**LOC100798680 – Cell division cycle protein 48 homolog, Glycine max**

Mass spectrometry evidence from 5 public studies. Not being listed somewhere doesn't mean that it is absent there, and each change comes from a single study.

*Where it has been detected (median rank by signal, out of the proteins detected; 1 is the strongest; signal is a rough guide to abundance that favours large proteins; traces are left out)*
alternative protein food: #110 of 4300 (1 study)
miso (microbial community with Glycine max): #78 of 1200 (1 study)
tofu: #130 of 1300 (1 study)
seed: #290 of 3500 (1 study)
tempeh (microbial community with Glycine max): #240 of 1100 (1 study)
radicle: #500 of 3100 (1 study)
root: #1800 of 5500 (1 study)

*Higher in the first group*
flooding (2 days) vs non-flooded, in wild type, in roots including hypocotyl of 4-day-old soybean seedlings, cultivar Enrei: 1.9× (n=3)
flooding (2 days) vs non-flooded, in mutant line, in roots including hypocotyl of 4-day-old soybean seedlings, flooding-tolerant mutant line: 1.6× (n=3)